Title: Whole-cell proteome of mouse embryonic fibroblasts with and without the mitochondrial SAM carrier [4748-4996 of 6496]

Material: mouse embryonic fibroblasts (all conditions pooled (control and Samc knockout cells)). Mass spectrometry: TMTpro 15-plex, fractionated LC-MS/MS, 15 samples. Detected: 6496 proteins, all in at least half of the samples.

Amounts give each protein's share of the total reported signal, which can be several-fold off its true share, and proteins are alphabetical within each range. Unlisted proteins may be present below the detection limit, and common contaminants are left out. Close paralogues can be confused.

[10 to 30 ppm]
4931406P16Rik; Aasdhppt; Ablim2/Ablim3; Abt1; Adarb1; Aen; Aff1; Agap1; Akap11; Ap4b1; Arfrp1; Armcx2; Arrb1; Atp6v1f; Atpaf1; Aurka; Bcas3; Bicc1; Brd1; Cacul1; Casp6; Casp8ap2; Cbr4; Cbx8.
Ccdc167; Cdkn2aipnl; Cds2; Cfap20; Chchd5; Chd1l; Chst14; Ciao2b; Cic; Cln5; Cnnm3; Coa6; Commd1; Copz2; Coq3; Cox7c; Cpeb4; Cpped1; Ctu2; Cyp39a1; Dcun1d2; Dgat1; Dguok; Dhcr7.
Dlg3; Dnaja4; Dnajb14; Dnajc5; Dnmbp; Dock6; Dph1; Dpp8; Dynll2; Echdc1; Efemp2; Ell; Emc10; Emilin1; Ercc1; Ercc2; Fam98a; Fancd2; Fastkd2; Fem1al/Fem1aa; Fkbpl; Flad1; Frmd8; Fzd2.
Gadd45gip1; Galk2; Galnt7; Gamt; Ghdc; Gkap1; Gm49416; Gm6710; Gnb4; Golm1; Gpatch1; Gpatch11; Gpn3; Gpsm1; Grk6; Gsdme; Gstcd; Gtf3a; H2-Q4; Hagh; Hdac5; Hdhd5; Hectd3; Hspb8.
Ifrd2; Ift140; Ift25; Ipo8; Itfg2; Itm2b; Jmy; Katnb1; Kgd4; Kiaa0319l; Kif21a; Klhl9/Klhl13; Krt19; Lamtor2; Lmf2; Lrif1; Lrrc20; Lrsam1; Lsm3; Med6; Med9; Mex3a; Mga; Mgrn1.
Mios; Mkrn2; Mlh1; Mrpl28; Mrpl4; Mrps14; Mthfd2l; Mthfs; Naa20; Nab1; Nagpa; Nanp; Nbea; Ncoa2; Ndst1; Nhlrc3; Nhsl3; Nme1; Nol12; Nrde2; Nt5e; Nucks1; Nudt12; Ogfod3.
Papolg; Pars2; Pdp1; Pdss1; Pdzd11; Pex1; Pgpep1; Pikfyve; Pip4p2; Pisd; Pkhd1l1; Plxdc2; Pnpla7; Polr3d; Polr3e; Ppcs; Ppox; Ppp1r12c; Ppp1r14b; Ppp2r3a; Prcc; Ptdss2; Qsox1; Rab39b.
Rabac1; Rap1a; Rapgef6; Rasa4; Rassf2; Rbck1; Rbmx2; Rel; Retreg3; Rhoj; Rhot2; Rlim; Rnf121; Rnf123; Rpf1; Rpl22l1; Rpp25l; Rsrc1; Rxra/Rxrg; Sac3d1; Saraf; Sash1; Scaper; Sdc2.
Sec61a2; Senp8; Sestd1; Sgpp1; Sipa1l3; Slc29a1; Slc4a2; Slc9a1; Smarcd1; Smg5; Smim12; Smurf2/Smurf1; Sp1; Spc24; Sqle; Stard4; Stk11; Stk39; Sulf1; Suv39h1; Syvn1; Tab2; Tada1; Taf10.
Taf6l; Tank; Taok2; Tapbp; Tbrg1; Tcf7l2; Tgfb2; Tmem126a; Tmem131; Tmem168; Tnfaip8; Tnrc6c; Tomm20; Tpbg; Trabd; Trmt11; Trmu; Trub2; Ttc28; Tubgcp6; Uimc1; Vkorc1l1; Vma12; Vrk2.
Xiap; Xpo6; Yif1a; Yipf5; Zfp384; Zfyve19; Zmiz1/Zmiz2; Znf706; Zyg11b.